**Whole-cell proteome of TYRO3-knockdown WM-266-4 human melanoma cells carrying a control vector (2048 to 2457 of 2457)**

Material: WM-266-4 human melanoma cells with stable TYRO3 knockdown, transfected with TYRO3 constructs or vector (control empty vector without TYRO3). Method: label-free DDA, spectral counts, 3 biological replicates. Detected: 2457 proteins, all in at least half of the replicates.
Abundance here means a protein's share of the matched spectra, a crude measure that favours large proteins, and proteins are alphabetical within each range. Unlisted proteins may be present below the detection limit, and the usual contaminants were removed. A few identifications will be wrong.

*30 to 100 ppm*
- Protein AATF (AATF)
- ATP-binding cassette sub-family D member 3 (ABCD3)
- Short-chain specific acyl-CoA dehydrogenase, mitochondrial (ACADS)
- Acyl-coenzyme A thioesterase 9, mitochondrial (ACOT9)
- Putative annexin A2-like protein (ANXA2P2)
- AP-2 complex subunit alpha-1 (AP2A1)
- V-type proton ATPase subunit d 1 (ATP6V0D1)
- BAR/IMD domain-containing adapter protein 2-like 1 (BAIAP2L1)
- Nucleosome-remodeling factor subunit BPTF (BPTF)
- Bromodomain-containing protein 2 (BRD2)
- BRO1 domain-containing protein BROX (BROX)
- Caspase-3 (CASP3)
- Coiled-coil domain-containing protein 50 (CCDC50)
- Cilia- and flagella-associated protein 298 (CFAP298)
- Cytosolic iron-sulfur assembly component 2B (CIAO2B)
- Creatine kinase B-type (CKB)
- Bifunctional coenzyme A synthase (COASY)
- COMM domain-containing protein 8 (COMMD8)
- COP9 signalosome complex subunit 6 (COPS6)
- Cytochrome c oxidase subunit 7A2, mitochondrial (COX7A2)
- Cleavage stimulation factor subunit 1 (CSTF1)
- C-terminal-binding protein 2 (CTBP2/CTBP1)
- Cathepsin Z (CTSZ)
- Cullin-4B (CUL4B)
- Cytochrome c1, heme protein, mitochondrial (CYC1)
- CXXC motif containing zinc binding protein (CZIB)
- DDB1- and CUL4-associated factor 13 (DCAF13)
- Pre-mRNA-splicing factor ATP-dependent RNA helicase PRP16 (DHX38)
- DnaJ homolog subfamily B member 12 (DNAJB12)
- DnaJ homolog subfamily C member 11 (DNAJC11)
- Dedicator of cytokinesis protein 7 (DOCK7)
- Protein ecdysoneless homolog (ECD)
- Delta(3,5)-Delta(2,4)-dienoyl-CoA isomerase, mitochondrial (ECH1)
- Translation initiation factor eIF2B subunit epsilon (EIF2B5)
- Beta-enolase (ENO3)
- S-formylglutathione hydrolase (ESD)
- Exocyst complex component 1 (EXOC1)
- Exocyst complex component 4 (EXOC4)
- FAS-associated factor 1 (FAF1)
- Oxaloacetate tautomerase FAHD2A, mitochondrial (FAHD2A)
- FH1/FH2 domain-containing protein 1 (FHOD1)
- Fibronectin (FN1)
- Forkhead box protein K1 (FOXK1)
- Cyclin-G-associated kinase (GAK)
- Glyceraldehyde-3-phosphate dehydrogenase, testis-specific (GAPDHS)
- GTPase-activating protein and VPS9 domain-containing protein 1 (GAPVD1)
- Glutamine amidotransferase-like class 1 domain-containing protein 3, mitochondrial (GATD3)
- PDZ domain-containing protein GIPC1 (GIPC1)
- G patch domain-containing protein 4 (GPATCH4)
- Transcription initiation factor IIA subunit 2 (GTF2A2)
- Histone H3.X (H3Y2)
- Very-long-chain (3R)-3-hydroxyacyl-CoA dehydratase 3 (HACD3)
- Hepatocyte growth factor-regulated tyrosine kinase substrate (HGS)
- (3R)-3-hydroxyacyl-CoA dehydrogenase (HSD17B8)
- Heat shock factor protein 1 (HSF1)
- Heat shock 70 kDa protein 14 (HSPA14)
- Immunoglobulin superfamily member 8 (IGSF8)
- Integrin-linked kinase-associated serine/threonine phosphatase 2C (ILKAP)
- Inverted formin-2 (INF2)
- Importin-9 (IPO9)
- Immunity-related GTPase family Q protein (IRGQ)
- Inositol 1,4,5-trisphosphate-gated calcium channel ITPR3 (ITPR3)
- Bifunctional arginine demethylase and lysyl-hydroxylase JMJD6 (JMJD6)
- Kelch domain-containing protein 4 (KLHDC4)
- Importin subunit alpha-5 (KPNA1)
- Ragulator complex protein LAMTOR4 (LAMTOR4)
- Delta(14)-sterol reductase LBR (LBR)
- Protein ERGIC-53 (LMAN1)
- U6 snRNA-associated Sm-like protein LSm3 (LSM3)
- Tyrosine-protein kinase Lyn (LYN)
- Cation-dependent mannose-6-phosphate receptor (M6PR)
- Lysosomal alpha-mannosidase (MAN2B1)
- Dual specificity mitogen-activated protein kinase kinase 4 (MAP2K4)
- Mitogen-activated protein kinase 14 (MAPK14)
- MICOS complex subunit MIC13 (MICOS13)
- Mortality factor 4-like protein 1 (MORF4L1)
- U3 small nucleolar ribonucleoprotein protein MPP10 (MPHOSPH10)
- Large ribosomal subunit protein bL17m (MRPL17)
- Large ribosomal subunit protein mL51 (MRPL51)
- Small ribosomal subunit protein uS11m (MRPS11)
- Small ribosomal subunit protein bS21m (MRPS21)
- Metallothionein-2 (MT2A/MT1X)
- Nicotinate phosphoribosyltransferase (NAPRT)
- Nck-associated protein 1 (NCKAP1)
- Nuclear receptor coactivator 5 (NCOA5)
- Protein NDRG1 (NDRG1)
- NADH dehydrogenase [ubiquinone] 1 beta subcomplex subunit 9 (NDUFB9)
- NADH dehydrogenase [ubiquinone] iron-sulfur protein 5 (NDUFS5)
- NADH dehydrogenase [ubiquinone] flavoprotein 2, mitochondrial (NDUFV2)
- Deaminated glutathione amidase (NIT1)
- NF-kappa-B-repressing factor (NKRF)
- H/ACA ribonucleoprotein complex subunit 3 (NOP10)
- Nucleolar protein 14 (NOP14)
- Nitric oxide synthase-interacting protein (NOSIP)
- Nuclear protein localization protein 4 homolog (NPLOC4)
- Ribosyldihydronicotinamide dehydrogenase [quinone] (NQO2)
- Cytosolic 5'-nucleotidase 3A (NT5C3A)
- Nucleobindin-2 (NUCB2)
- Nuclear valosin-containing protein-like (NVL)
- RNA polymerase II-associated factor 1 homolog (PAF1)
- Polyadenylate-binding protein-interacting protein 2 (PAIP2)
- Peroxisomal membrane protein PEX14 (PEX14)
- Prefoldin subunit 1 (PFDN1)
- Peptidyl-prolyl cis-trans isomerase NIMA-interacting 4 (PIN4)
- Plastin-1 (PLS1)
- DNA-directed RNA polymerase I subunit RPA49 (POLR1E)
- NADPH--cytochrome P450 reductase (POR)
- Periphilin-1 (PPHLN1)
- Serine/threonine-protein phosphatase PP1-beta catalytic subunit (PPP1CB)
- Nuclear inhibitor of protein phosphatase 1 (PPP1R8)
- Serine/threonine-protein phosphatase 6 regulatory subunit 3 (PPP6R3)
- Proline-rich protein PRCC (PRCC)
- DNA primase small subunit (PRIM1)
- 5'-AMP-activated protein kinase subunit beta-1 (PRKAB1)
- Proteasome inhibitor PI31 subunit (PSMF1)
- Small ribosomal subunit protein mS39 (PTCD3)
- Pyrroline-5-carboxylate reductase 1, mitochondrial (PYCR1)
- Rab3 GTPase-activating protein catalytic subunit (RAB3GAP1)
- U3 small nucleolar RNA-interacting protein 2 (RRP9)
- Arginine/serine-rich coiled-coil protein 2 (RSRC2)
- Signal peptidase complex catalytic subunit SEC11A (SEC11A)
- Protein transport protein Sec24A (SEC24A)
- Protein transport protein Sec61 subunit gamma (SEC61G)
- Sedoheptulokinase (SHPK)
- Mitochondrial dicarboxylate carrier (SLC25A10)
- Signal peptidase complex subunit 3 (SPCS3)
- SUZ RNA-binding domain-containing (SZRD1)
- Transgelin (TAGLN)
- Antigen peptide transporter 1 (TAP1)
- Protein THEM6 (THEM6)
- THO complex subunit 2 (THOC2)
- THO complex subunit 6 (THOC6)
- Transmembrane emp24 domain-containing protein 7 (TMED7)
- Tenascin (TNC)
- DNA topoisomerase 2-beta (TOP2B)
- Torsin-1B (TOR1B)
- tRNA (uracil-5-)-methyltransferase homolog A (TRMT2A)
- Translin (TSN)
- Ubiquitin-like protein 5 (UBL5)
- Ubiquilin-2 (UBQLN2)
- Putative E3 ubiquitin-protein ligase UBR7 (UBR7)
- Ubiquitin carboxyl-terminal hydrolase 36 (USP36)
- Ubiquitin carboxyl-terminal hydrolase 48 (USP48)
- U3 small nucleolar RNA-associated protein 15 homolog (UTP15)
- Vacuolar protein sorting-associated protein 35 (VPS35)
- Vacuolar protein sorting-associated protein 4A (VPS4A)
- WASH complex subunit 2A (WASHC2A/WASHC2C)
- WD repeat-containing protein 46 (WDR46)
- Exportin-7 (XPO7)
- YLP motif-containing protein 1 (YLPM1)
- Threonylcarbamoyl-AMP synthase (YRDC)
- Zinc finger CCCH domain-containing protein 11B (ZC3H11B/ZC3H11A)
- Zinc finger CCCH domain-containing protein 13 (ZC3H13)
- Zinc finger CCCH domain-containing protein 14 (ZC3H14)

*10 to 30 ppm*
- Abl interactor 1 (ABI1)
- Activator of basal transcription 1 (ABT1)
- Long-chain-fatty-acid--CoA ligase 1 (ACSL1)
- Aminoacylase-1 (ACY1)
- Adhesion G-protein coupled receptor G6 (ADGRG6)
- Adenosine kinase (ADK)
- Activity-dependent neuroprotector homeobox protein (ADNP)
- 2-aminoethanethiol dioxygenase (ADO)
- Aldehyde dehydrogenase family 3 member A2 (ALDH3A2)
- Aminopeptidase N (ANPEP)
- AP-1 complex subunit gamma-1 (AP1G1)
- AP-1 complex subunit mu-1 (AP1M1)
- MICOS complex subunit MIC26 (APOO)
- ADP-ribosylation factor 5 (ARF5)
- Rho GTPase-activating protein 18 (ARHGAP18)
- E3 ubiquitin-protein ligase ARIH2 (ARIH2)
- Protein ARK2N (ARK2N)
- Actin-related protein 2/3 complex subunit 1A (ARPC1A)
- Plasma membrane calcium-transporting ATPase 4 (ATP2B4)
- Aurora kinase B (AURKB)
- BRCA2 and CDKN1A-interacting protein (BCCIP)
- Protein bicaudal D homolog 2 (BICD2)
- Bridge-like lipid transfer protein family member 3A (BLTP3A)
- TATA-binding protein-associated factor 172 (BTAF1)
- UPF0690 protein C1orf52 (C1orf52)
- Splicing factor C9orf78 (C9orf78)
- Calcium-binding protein 39 (CAB39)
- Calmodulin-regulated spectrin-associated protein 2 (CAMSAP2)
- Adenylyl cyclase-associated protein 2 (CAP2)
- Calpain-1 catalytic subunit (CAPN1)
- Coiled-coil domain-containing protein 6 (CCDC6)
- Coiled-coil domain-containing protein 73 (CCDC73)
- G2/mitotic-specific cyclin-B1 (CCNB1)
- T-complex protein 1 subunit zeta-2 (CCT6B)
- Cyclin-dependent kinase 11B (CDK11B/CDK11A)
- CDK5 regulatory subunit-associated protein 3 (CDK5RAP3)
- Chromatin assembly factor 1 subunit B (CHAF1B)
- Charged multivesicular body protein 1a (CHMP1A)
- Charged multivesicular body protein 1b (CHMP1B)
- Charged multivesicular body protein 2b (CHMP2B)
- Creatine kinase U-type, mitochondrial (CKMT1A)
- CLIP-associating protein 1 (CLASP1)
- Mitochondrial disaggregase (CLPB)
- Putative lipid scramblase CLPTM1 (CLPTM1)
- N-acylneuraminate cytidylyltransferase (CMAS)
- Cytochrome c oxidase subunit 8A, mitochondrial (COX8A)
- Carbamoyl-phosphate synthase [ammonia], mitochondrial (CPS1)
- Cleavage and polyadenylation specificity factor subunit 2 (CPSF2)
- Cleavage and polyadenylation specificity factor subunit 3 (CPSF3)
- Protein CREG1 (CREG1)
- Cartilage-associated protein (CRTAP)
- DNA fragmentation factor subunit alpha (DFFA)
- Dynein axonemal assembly factor 5 (DNAAF5)
- DnaJ homolog subfamily C member 2 (DNAJC2)
- Dual specificity protein phosphatase 12 (DUSP12)
- Putative elongation factor 1-alpha-like 3 (EEF1A1P5)
- Elongation factor 1-alpha 2 (EEF1A2)
- Translation initiation factor eIF2B subunit beta (EIF2B2)
- Translation initiation factor eIF2B subunit gamma (EIF2B3)
- ETS-related transcription factor Elf-1 (ELF1)
- Elongin-A (ELOA)
- Endoplasmic reticulum membrane protein complex subunit 7 (EMC7)
- Echinoderm microtubule-associated protein-like 4 (EML4)
- Endonuclease domain-containing 1 protein (ENDOD1)
- ELKS/Rab6-interacting/CAST family member 1 (ERC1)
- ERO1-like protein beta (ERO1B)
- Persulfide dioxygenase ETHE1, mitochondrial (ETHE1)
- Exocyst complex component 7 (EXOC7)
- Exosome complex component RRP4 (EXOSC2)
- Exosome complex component RRP46 (EXOSC5)
- FK506-binding protein 15 (FKBP15)
- Lysosomal alpha-glucosidase (GAA)
- Gem-associated protein 7 (GEMIN7)
- DNA replication complex GINS protein PSF3 (GINS3)
- Guanine nucleotide-binding protein subunit alpha-13 (GNA13)
- Golgin subfamily A member 4 (GOLGA4)
- Golgi SNAP receptor complex member 2 (GOSR2)
- General transcription factor 3C polypeptide 3 (GTF3C3)
- PTB domain-containing engulfment adapter protein 1 (GULP1)
- Histone H1.10 (H1-10)
- Histone H2B type 3-B (H2BC26)
- 5'-deoxynucleotidase HDDC2 (HDDC2)
- HEAT repeat-containing protein 1 (HEATR1)
- HLA class I histocompatibility antigen, C alpha chain (HLA-C)
- High mobility group nucleosome-binding domain-containing protein 4 (HMGN4)
- Putative heat shock protein HSP 90-beta 4 (HSP90AB4P)
- Heat shock-related 70 kDa protein 2 (HSPA2)
- Heat shock 70 kDa protein 6 (HSPA6)
- Immunoglobulin-binding protein 1 (IGBP1)
- 2-hydroxyacyl-CoA lyase 2 (ILVBL)
- Interferon regulatory factor 2-binding protein 1 (IRF2BP1)
- Interferon regulatory factor 2-binding protein 2 (IRF2BP2)
- Integrin alpha-1 (ITGA1)
- Protein ITPRID2 (ITPRID2)
- Isovaleryl-CoA dehydrogenase, mitochondrial (IVD)
- KN motif and ankyrin repeat domain-containing protein 3 (KANK3)
- E3 ubiquitin-protein ligase KCMF1 (KCMF1)
- Lysine-specific histone demethylase 1A (KDM1A)
- KRR1 small subunit processome component homolog (KRR1)
- Ragulator complex protein LAMTOR2 (LAMTOR2)
- La-related protein 4B (LARP4B)
- Inner nuclear membrane protein Man1 (LEMD3)
- DNA ligase 3 (LIG3)
- LIM domain only protein 7 (LMO7)
- Leupaxin (LPXN)
- Large subunit GTPase 1 homolog (LSG1)
- U6 snRNA-associated Sm-like protein LSm6 (LSM6)
- Transcription factor MafF (MAFF)
- Microtubule-associated protein 1S (MAP1S)
- Muscleblind-like protein 1 (MBNL1)
- MTOR-associated protein MEAK7 (MEAK7)
- Melanotransferrin (MELTF)
- eEF1A lysine and N-terminal methyltransferase (METTL13)
- Mitochondrial intermediate peptidase (MIPEP)
- Protein MIX23 (MIX23)
- Neprilysin (MME)
- DNA-3-methyladenine glycosylase (MPG)
- Mannose-6-phosphate isomerase (MPI)
- rRNA methyltransferase 3, mitochondrial (MRM3)
- Large ribosomal subunit protein uL13m (MRPL13)
- Large ribosomal subunit protein uL14m (MRPL14)
- Large ribosomal subunit protein uL16m (MRPL16)
- Large ribosomal subunit protein uL2m (MRPL2)
- Large ribosomal subunit protein bL28m (MRPL28)
- Large ribosomal subunit protein mL37 (MRPL37)
- Large ribosomal subunit protein mL48 (MRPL48)
- Large ribosomal subunit protein mL63 (MRPL57)
- Small ribosomal subunit protein uS15m (MRPS15)
- Small ribosomal subunit protein mS26 (MRPS26)
- Small ribosomal subunit protein bS1m (MRPS28)
- Small ribosomal subunit protein mS31 (MRPS31)
- Small ribosomal subunit protein uS5m (MRPS5)
- Small ribosomal subunit protein uS7m (MRPS7)
- Serine/threonine-protein kinase mTOR (MTOR)
- Metaxin-2 (MTX2)
- MYG1 exonuclease (MYG1)
- Nucleus accumbens-associated protein 1 (NACC1)
- Condensin-2 complex subunit D3 (NCAPD3)
- Condensin complex subunit 3 (NCAPG)
- NADH dehydrogenase [ubiquinone] 1 alpha subcomplex subunit 12 (NDUFA12)
- NADH dehydrogenase [ubiquinone] 1 beta subcomplex subunit 4 (NDUFB4)
- NADH dehydrogenase [ubiquinone] 1 beta subcomplex subunit 6 (NDUFB6)
- NADH dehydrogenase [ubiquinone] iron-sulfur protein 3, mitochondrial (NDUFS3)
- NADH dehydrogenase [ubiquinone] iron-sulfur protein 8, mitochondrial (NDUFS8)
- Nebulin (NEB)
- Neuroguidin (NGDN)
- NIF3-like protein 1 (NIF3L1)
- Protein NipSnap homolog 2 (NIPSNAP2)
- Neurolysin, mitochondrial (NLN)
- RNA-binding protein NOB1 (NOB1)
- GTPase NRas (NRAS/KRAS)
- Neuropilin-2 (NRP2)
- Cytosolic purine 5'-nucleotidase (NT5C2)
- 5'-nucleotidase domain-containing protein 3 (NT5DC3)
- Cytosolic Fe-S cluster assembly factor NUBP2 (NUBP2)
- Nucleoporin p54 (NUP54)
- Oxysterol-binding protein 1 (OSBP)
- Deubiquitinase OTUD6B (OTUD6B)
- Esterase OVCA2 (OVCA2)
- Pericentrin (PCNT)
- PDZ and LIM domain protein 3 (PDLIM3)
- Proline-, glutamic acid- and leucine-rich protein 1 (PELP1)
- Phosphatidylinositol 4-kinase type 2-alpha (PI4K2A)
- Phosphatidylinositol 3-kinase regulatory subunit alpha (PIK3R1)
- Peptidyl-prolyl cis-trans isomerase NIMA-interacting 1 (PIN1)
- PITH domain-containing protein 1 (PITHD1)
- Serine/threonine-protein kinase N2 (PKN2)
- RNA-binding protein PNO1 (PNO1)
- DNA-directed RNA polymerases I, II, and III subunit RPABC5 (POLR2L)
- Peptidyl-prolyl cis-trans isomerase G (PPIG)
- Serine/threonine-protein phosphatase 4 regulatory subunit 1 (PPP4R1)
- Lysosomal Pro-X carboxypeptidase (PRCP)
- Protein kinase C delta type (PRKCD)
- Protein kinase C iota type (PRKCI)
- Interferon-inducible double-stranded RNA-dependent protein kinase activator A (PRKRA)
- Ribose-phosphate pyrophosphokinase 1 (PRPS1)
- 26S proteasome non-ATPase regulatory subunit 5 (PSMD5)
- PSME3-interacting protein (PSME3IP1)
- Proteasome assembly chaperone 3 (PSMG3)
- Pumilio homolog 1 (PUM1)
- Ras-related protein Rab-13 (RAB13)
- Ras-related protein Rab-5A (RAB5A)
- Ras-related protein Rab-8A (RAB8A)
- UV excision repair protein RAD23 homolog A (RAD23A)
- Retinoic acid-induced protein 1 (RAI1)
- Ankycorbin (RAI14)
- Ras-related protein Ral-B (RALB)
- Rap1 GTPase-GDP dissociation stimulator 1 (RAP1GDS1)
- Ras-associated and pleckstrin homology domains-containing protein 1 (RAPH1)
- Retinoblastoma-binding protein 5 (RBBP5)
- Splicing factor 45 (RBM17)
- RNA-binding protein 27 (RBM27)
- RNA-binding protein 34 (RBM34)
- Transcription factor p65 (RELA)
- Replication factor C subunit 1 (RFC1)
- Receptor-interacting serine/threonine-protein kinase 1 (RIPK1)
- Regulator of microtubule dynamics protein 3 (RMDN3)
- E3 ubiquitin-protein ligase RNF126 (RNF126)
- Ribosomal protein S6 kinase alpha-2 (RPS6KA2)
- RWD domain-containing protein 1 (RWDD1)
- N-terminal kinase-like protein (SCYL1)
- Protein transport protein Sec24D (SEC24D)
- Protein sel-1 homolog 1 (SEL1L)
- Sentrin-specific protease 3 (SENP3)
- Serpin B8 (SERPINB8/SERPINB9)
- Serpin B9 (SERPINB9)
- Glia-derived nexin (SERPINE2)
- Actin-histidine N-methyltransferase (SETD3)
- Sphingosine-1-phosphate lyase 1 (SGPL1)
- Adapter SH3BGRL (SH3BGRL)
- Long-chain fatty acid transport protein 4 (SLC27A4)
- Mothers against decapentaplegic homolog 4 (SMAD4)
- SWI/SNF complex subunit SMARCC2 (SMARCC2)
- Beta-1-syntrophin (SNTB1)
- Sorbin and SH3 domain-containing protein 2 (SORBS2)
- SLIT-ROBO Rho GTPase-activating protein 2 (SRGAP2)
- Translocon-associated protein subunit gamma (SSR3)
- Signal transducing adapter molecule 2 (STAM2)
- Striatin-4 (STRN4)
- SUN domain-containing protein 2 (SUN2)
- Small VCP/p97-interacting protein (SVIP)
- Translational activator of cytochrome c oxidase 1 (TACO1)
- TBC1 domain family member 1 (TBC1D1)
- Tubulin-specific chaperone C (TBCC)
- Tubulin-specific chaperone E (TBCE)
- F-box-like/WD repeat-containing protein TBL1XR1 (TBL1XR1)
- Cytotoxic granule associated RNA binding protein TIA1 (TIA1)
- Fructose-2,6-bisphosphatase TIGAR (TIGAR)
- Mitochondrial import inner membrane translocase subunit Tim8 B (TIMM8B)
- Thymidine kinase, cytosolic (TK1)
- TATA element modulatory factor (TMF1)
- Transmembrane and ubiquitin-like domain-containing protein 1 (TMUB1)
- Torsin-1A (TOR1A)
- TP53-binding protein 1 (TP53BP1)
- Tripeptidyl-peptidase 2 (TPP2)
- TraB domain-containing protein (TRABD)
- Tripartite motif-containing protein 16 (TRIM16)
- Pachytene checkpoint protein 2 homolog (TRIP13)
- U5 small nuclear ribonucleoprotein TSSC4 (TSSC4)
- Titin (TTN)
- Tubulin beta 8B (TUBB8B)
- UDP-N-acetylhexosamine pyrophosphorylase (UAP1)
- Ubiquitin-conjugating enzyme E2 H (UBE2H)
- Ubiquitin conjugation factor E4 B (UBE4B)
- UBX domain-containing protein 7 (UBXN7)
- Ubiquitin carboxyl-terminal hydrolase 39 (USP39)
- Ubiquitin carboxyl-terminal hydrolase 9X (USP9X)
- U3 small nucleolar RNA-associated protein 18 homolog (UTP18)
- Small subunit processome component 20 homolog (UTP20)
- Neurosecretory protein VGF (VGF)
- Vacuolar protein sorting-associated protein 53 homolog (VPS53)
- Serine/threonine-protein kinase VRK1 (VRK1)
- Actin nucleation-promoting factor WASL (WASL)
- Zinc finger CCHC domain-containing protein 8 (ZCCHC8)
- E3 ubiquitin-protein ligase ZNF598 (ZNF598)
- Zinc finger protein 787 (ZNF787)